**Kv channel-interacting protein 4 (Kcnip4) in Mus musculus**

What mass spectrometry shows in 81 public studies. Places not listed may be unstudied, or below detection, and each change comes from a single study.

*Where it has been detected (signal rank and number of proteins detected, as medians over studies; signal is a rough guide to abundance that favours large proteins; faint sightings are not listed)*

cerebellum  no. 1600 of 5700 (8 studies, middle half 1100 to 2500)
thalamus  no. 2000 of 8800 (1 study)
frontal cortex  no. 2000 of 5400 (2 studies, 1400 to 2600)
cortex  no. 2400 of 6700 (1 study)
cerebral cortex  no. 2400 of 6700 (8 studies, middle half 2200 to 2800)
cortical neurons  no. 2900 of 8600 (1 study)
hippocampus  no. 2300 of 5600 (20 studies, middle half 2000 to 2800)
prefrontal cortex  no. 2400 of 5600 (4 studies, 1500 to 3500)
striatum  no. 2800 of 7200 (4 studies, 990 to 4100)
brain  no. 2700 of 6000 (28 studies, middle half 2000 to 3300)
retina  no. 2800 of 6100 (3 studies, 1900 to 3100)
corpus callosum  no. 2900 of 5100 (2 studies, 2500 to 3400)
hypothalamus  no. 3500 of 6600 (2 studies, 3200 to 3800)
neural retina  no. 3300 of 5300 (1 study)
nucleus accumbens  no. 3500 of 5400 (1 study)
liver  no. 6500 of 11000 (1 study)
kidney  no. 6900 of 11000 (1 study)

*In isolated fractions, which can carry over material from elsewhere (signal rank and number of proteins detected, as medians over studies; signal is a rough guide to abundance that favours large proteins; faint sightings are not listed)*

cerebellum, synaptic membranes  no. 550 of 3000 (1 study)
hippocampus, synaptosomes  no. 2000 of 8100 (1 study)
cerebral cortex, synaptoneurosomes  no. 2100 of 8600 (1 study)

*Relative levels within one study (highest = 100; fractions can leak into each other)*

brain 100, liver 24, kidney 20
cerebellum 100, striatum 42, tectum 40, hippocampus 34, down to frontal cortex 25

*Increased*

4 weeks vs 1 week of age [brain of C57BL/6J mice]: 1.7× (n=9)

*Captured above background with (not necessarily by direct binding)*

APEX2 labeling vs APEX2-negative control [streptavidin pull-downs from ventral midbrain of adult mice with APEX2 expressed in dopaminergic neurons]: quantified only in VM APEX2 (n=4)

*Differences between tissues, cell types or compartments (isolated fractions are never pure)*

isolated brain endothelial cells vs full brain tissue [Mus musculus]: 8.7× lower (n=4)
cerebellum vs hippocampus, males [Mus musculus synaptic membranes]: 2× higher (n=4)
cerebellum vs frontal cortex [Mus musculus]: 3.8× higher (n=8)
kidney vs brain [Mus musculus]: 6.8× lower (n=2)
kidney vs brain [Mus musculus]: 5.1× lower (n=2)
liver vs brain [Mus musculus]: 6.8× lower (n=2)
liver vs brain [Mus musculus]: 4.2× lower (n=2)

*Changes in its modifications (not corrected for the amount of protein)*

S8 phosphorylation (Q6PHZ8): pilocarpine-induced status epilepticus vs mock treatment, both 4 h after, diazepam given to both [hippocampus of adult male C57BL/6N mice]: 1.4× lower (n=4)